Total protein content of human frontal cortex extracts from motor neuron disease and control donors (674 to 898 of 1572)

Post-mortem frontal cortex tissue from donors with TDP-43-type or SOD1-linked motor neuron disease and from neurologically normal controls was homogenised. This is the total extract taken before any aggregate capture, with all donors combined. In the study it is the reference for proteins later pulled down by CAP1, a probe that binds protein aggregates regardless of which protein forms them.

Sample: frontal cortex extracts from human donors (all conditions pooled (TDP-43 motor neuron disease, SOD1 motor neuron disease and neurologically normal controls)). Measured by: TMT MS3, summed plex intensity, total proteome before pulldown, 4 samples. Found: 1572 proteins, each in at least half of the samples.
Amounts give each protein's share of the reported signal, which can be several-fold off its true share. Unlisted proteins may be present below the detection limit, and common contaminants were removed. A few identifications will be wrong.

rank,symbol,description,amount (ppm),seen_in
674,PCCA,"Propionyl-CoA carboxylase alpha chain, mitochondrial",81,4/4
675,DYNC1I1,Cytoplasmic dynein 1 intermediate chain 1,81,4/4
676,PDIA6,Protein disulfide-isomerase A6,80,4/4
677,ENSA,Alpha-endosulfine,80,4/4
678,CNTNAP2,Contactin-associated protein-like 2,80,4/4
679,PLXNA1,Plexin-A1,80,4/4
680,GNG2,Guanine nucleotide-binding protein G(I)/G(S)/G(O) subunit gamma-2,80,4/4
681,PSMB7,Proteasome subunit beta type-7,79,4/4
682,VCL,Vinculin,79,4/4
683,BAIAP2,BAR/IMD domain-containing adapter protein 2,79,4/4
684,HEBP1,Heme-binding protein 1,79,4/4
685,ARPC3,Actin-related protein 2/3 complex subunit 3,79,4/4
686,NRGN,Neurogranin,78,4/4
687,TOLLIP,Toll-interacting protein,78,4/4
688,HSPB1,Heat shock protein beta-1,78,4/4
689,AP1B1,AP-1 complex subunit beta-1,78,4/4
690,SCAMP5,Secretory carrier-associated membrane protein 5,77,3/4
691,CSNK2A1/CSNK2A3,Casein kinase II subunit alpha,77,4/4
692,AUH,"Methylglutaconyl-CoA hydratase, mitochondrial",77,4/4
693,RPL23A,Large ribosomal subunit protein uL23,76,4/4
694,WASF1,Actin-binding protein WASF1,76,4/4
695,NNT,"NAD(P) transhydrogenase, mitochondrial",76,4/4
696,MYO5A,Unconventional myosin-Va,75,4/4
697,IPO5,Importin-5,75,4/4
698,ACBD7,Acyl-CoA-binding domain-containing protein 7,74,4/4
699,STX7,Syntaxin-7,74,4/4
700,COPS2,COP9 signalosome complex subunit 2,74,4/4
701,XRCC6,X-ray repair cross-complementing protein 6,74,4/4
702,ATIC,Bifunctional purine biosynthesis protein ATIC,74,4/4
703,ACTR2,Actin-related protein 2,74,4/4
704,GSTT2B/GSTT2,Glutathione S-transferase theta-2B,74,4/4
705,RPS19,Small ribosomal subunit protein eS19,74,4/4
706,RPL8,Large ribosomal subunit protein uL2,74,4/4
707,TSN,Translin,74,4/4
708,TLN1,Talin-1,74,4/4
709,PSMA3,Proteasome subunit alpha type-3,74,4/4
710,MAOB,Amine oxidase [flavin-containing] B,73,4/4
711,SLC17A7,Vesicular glutamate transporter 1,73,4/4
712,VBP1,Prefoldin subunit 3,73,4/4
713,CKAP5,Cytoskeleton-associated protein 5,73,4/4
714,RPSA/RPSA2,Small ribosomal subunit protein uS2,73,4/4
715,ALCAM,CD166 antigen,72,4/4
716,APEX1,DNA repair nuclease/redox regulator APEX1,72,4/4
717,SDHB,"Succinate dehydrogenase [ubiquinone] iron-sulfur subunit, mitochondrial",72,4/4
718,HADHB,"Trifunctional enzyme subunit beta, mitochondrial",72,4/4
719,RBMX,"RNA-binding motif protein, X chromosome",71,4/4
720,CTNNA2,Catenin alpha-2,71,4/4
721,RPL4,Large ribosomal subunit protein uL4,71,4/4
722,RAB35,Ras-related protein Rab-35,70,4/4
723,KCNAB2,Voltage-gated potassium channel subunit beta-2,70,4/4
724,CTBP1,C-terminal-binding protein 1,70,4/4
725,GET3,ATPase GET3,70,4/4
726,HBG2/HBG1,Hemoglobin subunit gamma-2,69,4/4
727,DCLK1,Serine/threonine-protein kinase DCLK1,69,4/4
728,VPS29,Vacuolar protein sorting-associated protein 29,69,4/4
729,PYGM,"Glycogen phosphorylase, muscle form",69,4/4
730,CLIP2,CAP-Gly domain-containing linker protein 2,69,4/4
731,ARHGAP1,Rho GTPase-activating protein 1,69,4/4
732,TBCA,Tubulin-specific chaperone A,69,4/4
733,PCNT,Pericentrin,68,4/4
734,XRCC5,X-ray repair cross-complementing protein 5,68,4/4
735,HMGA1,High mobility group protein HMG-I/HMG-Y,68,4/4
736,RPS2,Small ribosomal subunit protein uS5,67,4/4
737,APOE,Apolipoprotein E,67,4/4
738,CUTA,Protein CutA,67,4/4
739,ACADVL,"Very long-chain specific acyl-CoA dehydrogenase, mitochondrial",67,4/4
740,CPNE5,Copine-5,66,4/4
741,PSME1,Proteasome activator complex subunit 1,66,4/4
742,CARS1,"Cysteine--tRNA ligase, cytoplasmic",66,4/4
743,GNPDA1,Glucosamine-6-phosphate deaminase 1,66,4/4
744,KIF5C,Kinesin heavy chain isoform 5C,66,4/4
745,SET/SETSIP,Protein SET,66,4/4
746,PRKAR2A,cAMP-dependent protein kinase type II-alpha regulatory subunit,66,4/4
747,CSNK2B,Casein kinase II subunit beta,66,4/4
748,ATP5F1C,"ATP synthase F(1) complex subunit gamma, mitochondrial",66,4/4
749,DDX39B/DDX39A,Spliceosome RNA helicase DDX39B,66,4/4
750,BRK1,Protein BRICK1,65,4/4
751,HEPACAM,Hepatic and glial cell adhesion molecule,65,4/4
752,DYNC1LI2,Cytoplasmic dynein 1 light intermediate chain 2,65,4/4
753,RTRAF,"RNA transcription, translation and transport factor protein",65,4/4
754,H1-2,Histone H1.2,65,4/4
755,CAST,Calpastatin,65,4/4
756,DLG2,Disks large homolog 2,65,4/4
757,RAD23B/RAD23A,UV excision repair protein RAD23 homolog B,65,4/4
758,LPP,Lipoma-preferred partner,65,4/4
759,SH3BGRL2,SH3 domain-binding glutamic acid-rich-like protein 2,64,4/4
760,PAICS,Bifunctional phosphoribosylaminoimidazole carboxylase/phosphoribosylaminoimidazole succinocarboxamide synthetase,64,4/4
761,PHYHIPL,Phytanoyl-CoA hydroxylase-interacting protein-like,64,4/4
762,HOMER1,Homer protein homolog 1,64,4/4
763,MAPRE1,Microtubule-associated protein RP/EB family member 1,64,4/4
764,HNRNPU,Heterogeneous nuclear ribonucleoprotein U,64,4/4
765,SCP2,Sterol carrier protein 2,64,4/4
766,SYNPO,Synaptopodin,63,4/4
767,CACNA2D1,Voltage-dependent calcium channel subunit alpha-2/delta-1,63,4/4
768,TOM1L2,TOM1-like protein 2,63,4/4
769,NMT1,Glycylpeptide N-tetradecanoyltransferase 1,63,4/4
770,AP2S1,AP-2 complex subunit sigma,62,4/4
771,NDUFS6,"NADH dehydrogenase [ubiquinone] iron-sulfur protein 6, mitochondrial",62,4/4
772,VAT1,Synaptic vesicle membrane protein VAT-1 homolog,61,4/4
773,NUDC,Nuclear migration protein nudC,61,4/4
774,WBP2,WW domain-binding protein 2,61,4/4
775,ASPA,Aspartoacylase,60,4/4
776,RPS7,Small ribosomal subunit protein eS7,60,4/4
777,APEH,Acylamino-acid-releasing enzyme,60,4/4
778,PAK3,Serine/threonine-protein kinase PAK 3,60,4/4
779,TOMM70,Mitochondrial import receptor subunit TOM70,60,4/4
780,DDX1,ATP-dependent RNA helicase DDX1,60,4/4
781,GNAQ,Guanine nucleotide-binding protein G(q) subunit alpha,60,4/4
782,MGLL,Monoglyceride lipase,59,4/4
783,RPL12,Large ribosomal subunit protein uL11,59,4/4
784,RPS3A,Small ribosomal subunit protein eS1,59,4/4
785,FHL1,Four and a half LIM domains protein 1,59,4/4
786,SLC8A2,Sodium/calcium exchanger 2,59,4/4
787,PDHX,"Pyruvate dehydrogenase protein X component, mitochondrial",59,4/4
788,CDC37,Hsp90 co-chaperone Cdc37,59,4/4
789,RPL34,Large ribosomal subunit protein eL34,59,4/4
790,UBE2K,Ubiquitin-conjugating enzyme E2 K,58,4/4
791,RGS6,Regulator of G-protein signaling 6,58,4/4
792,CTTN,Src substrate cortactin,58,4/4
793,GPX1,Glutathione peroxidase 1,58,4/4
794,NQO2,Ribosyldihydronicotinamide dehydrogenase [quinone],58,4/4
795,NUCKS1,Nuclear ubiquitous casein and cyclin-dependent kinase substrate 1,57,4/4
796,MAP2K4,Dual specificity mitogen-activated protein kinase kinase 4,57,4/4
797,ANXA7,Annexin A7,57,4/4
798,H1-10,Histone H1.10,57,4/4
799,PTGES2,Prostaglandin E synthase 2,57,4/4
800,NCS1,Neuronal calcium sensor 1,57,4/4
801,MYL12A/MYL12B,Myosin regulatory light chain 12A,57,4/4
802,PSMB1,Proteasome subunit beta type-1,56,4/4
803,GPD1,"Glycerol-3-phosphate dehydrogenase [NAD(+)], cytoplasmic",56,4/4
804,CNN3,Calponin-3,56,4/4
805,RAB18,Ras-related protein Rab-18,56,4/4
806,USP14,Ubiquitin carboxyl-terminal hydrolase 14,55,4/4
807,NIT2,Omega-amidase NIT2,55,4/4
808,GNB5,Guanine nucleotide-binding protein subunit beta-5,55,4/4
809,ACO1,Cytoplasmic aconitate hydratase,55,4/4
810,GCDH,"Glutaryl-CoA dehydrogenase, mitochondrial",55,4/4
811,NIPSNAP1,Protein NipSnap homolog 1,55,4/4
812,ATP5F1D,"ATP synthase F(1) complex subunit delta, mitochondrial",54,4/4
813,CTSB,Cathepsin B,54,4/4
814,PFKP,"ATP-dependent 6-phosphofructokinase, platelet type",54,4/4
815,CNTN2,Contactin-2,54,4/4
816,CRKL,Crk-like protein,53,4/4
817,FARSA,Phenylalanine--tRNA ligase alpha subunit,53,4/4
818,LRRC57,Leucine-rich repeat-containing protein 57,53,4/4
819,NPTX1,Neuronal pentraxin-1,53,4/4
820,PSMA4,Proteasome subunit alpha type-4,53,4/4
821,CHL1,Neural cell adhesion molecule L1-like protein,52,4/4
822,NONO,Non-POU domain-containing octamer-binding protein,52,4/4
823,HDGF,Hepatoma-derived growth factor,52,4/4
824,NAP1L4,Nucleosome assembly protein 1-like 4,52,4/4
825,CORO1C,Coronin-1C,52,4/4
826,PCSK1N,ProSAAS,52,4/4
827,ELAVL2/ELAVL4,ELAV-like protein 2,52,4/4
828,RBP1,Retinol-binding protein 1,51,4/4
829,CAPN1,Calpain-1 catalytic subunit,51,4/4
830,FLOT2,Flotillin-2,51,4/4
831,HYOU1,Hypoxia up-regulated protein 1,51,4/4
832,RPS8,Small ribosomal subunit protein eS8,51,4/4
833,ALYREF,THO complex subunit 4,51,4/4
834,SYT7,Synaptotagmin-7,51,4/4
835,RPS17,Small ribosomal subunit protein eS17,51,4/4
836,EIF3J,Eukaryotic translation initiation factor 3 subunit J,51,4/4
837,DTD1,D-aminoacyl-tRNA deacylase 1,50,4/4
838,RAP2A/RAP2C,Ras-related protein Rap-2a,50,4/4
839,GPRIN1,G protein-regulated inducer of neurite outgrowth 1,50,4/4
840,FKBP1A,Peptidyl-prolyl cis-trans isomerase FKBP1A,50,4/4
841,CAMK2G,Calcium/calmodulin-dependent protein kinase type II subunit gamma,50,4/4
842,ACOT9,"Acyl-coenzyme A thioesterase 9, mitochondrial",50,4/4
843,PPA2,"Inorganic pyrophosphatase 2, mitochondrial",50,4/4
844,TSPAN7,Tetraspanin-7,49,4/4
845,RUFY3,Protein RUFY3,49,4/4
846,HIBCH,"3-hydroxyisobutyryl-CoA hydrolase, mitochondrial",49,4/4
847,EIF2S2,Eukaryotic translation initiation factor 2 subunit 2,49,4/4
848,PCBP2/PCBP3,Poly(rC)-binding protein 2,49,4/4
849,ATP6V1D,V-type proton ATPase subunit D,49,4/4
850,NDUFS1,"NADH-ubiquinone oxidoreductase 75 kDa subunit, mitochondrial",49,4/4
851,PCLO,Protein piccolo,48,4/4
852,DDB1,DNA damage-binding protein 1,48,4/4
853,IGLL5/IGLC1,Immunoglobulin lambda-1 light chain,48,4/4
854,LYNX1,Ly-6/neurotoxin-like protein 1,48,4/4
855,PSMA6,Proteasome subunit alpha type-6,48,4/4
856,SH3GL1,Endophilin-A2,48,4/4
857,ICAM5,Intercellular adhesion molecule 5,48,4/4
858,ERH,Enhancer of rudimentary homolog,48,4/4
859,RPL21,Large ribosomal subunit protein eL21,47,4/4
860,DDAH2,Putative hydrolase DDAH2,47,4/4
861,IQSEC2,IQ motif and SEC7 domain-containing protein 2,47,4/4
862,VAT1L,Synaptic vesicle membrane protein VAT-1 homolog-like,47,4/4
863,ALAD,Delta-aminolevulinic acid dehydratase,47,4/4
864,UBE2I,SUMO-conjugating enzyme UBC9,47,4/4
865,STRAP,Serine-threonine kinase receptor-associated protein,47,4/4
866,STAM,Signal transducing adapter molecule 1,47,4/4
867,NECAP1,Adaptin ear-binding coat-associated protein 1,46,4/4
868,ILF2,Interleukin enhancer-binding factor 2,46,4/4
869,KHSRP,Far upstream element-binding protein 2,46,4/4
870,CPNE6,Copine-6,46,4/4
871,TTC1,Tetratricopeptide repeat protein 1,46,4/4
872,SLC1A4,Neutral amino acid transporter A,46,4/4
873,VDAC3,Non-selective voltage-gated ion channel VDAC3,46,4/4
874,TAGLN2,Transgelin-2,46,4/4
875,DCUN1D1,DCN1-like protein 1,45,4/4
876,RPL7,Large ribosomal subunit protein uL30,45,4/4
877,STX12,Syntaxin-12,45,4/4
878,TFG,Protein TFG,45,4/4
879,PFKL,"ATP-dependent 6-phosphofructokinase, liver type",45,4/4
880,RAB6B,Ras-related protein Rab-6B,45,4/4
881,DARS1,"Aspartate--tRNA ligase, cytoplasmic",45,4/4
882,SERBP1,SERPINE1 mRNA-binding protein 1,45,4/4
883,ARL6IP1,ADP-ribosylation factor-like protein 6-interacting protein 1,44,4/4
884,RPS5,Small ribosomal subunit protein uS7,44,4/4
885,GPHN,Gephyrin,44,4/4
886,IDH3G,"Isocitrate dehydrogenase [NAD] subunit gamma, mitochondrial",44,4/4
887,PSD3,PH and SEC7 domain-containing protein 3,44,4/4
888,CHORDC1,Cysteine and histidine-rich domain-containing protein 1,44,4/4
889,NARS1,"Asparagine--tRNA ligase, cytoplasmic",44,4/4
890,SUMO2/SUMO4/SUMO3,Small ubiquitin-related modifier 2,44,4/4
891,PSMB5,Proteasome subunit beta type-5,44,4/4
892,PTMA,Prothymosin alpha,44,4/4
893,LMNA,Prelamin-A/C,44,4/4
894,SNX12,Sorting nexin-12,43,4/4
895,NAP1L1,Nucleosome assembly protein 1-like 1,43,4/4
896,PHB1,Prohibitin 1,43,4/4
897,PGM2L1,"Glucose 1,6-bisphosphate synthase",43,4/4
898,C11orf54,Ester hydrolase C11orf54,43,4/4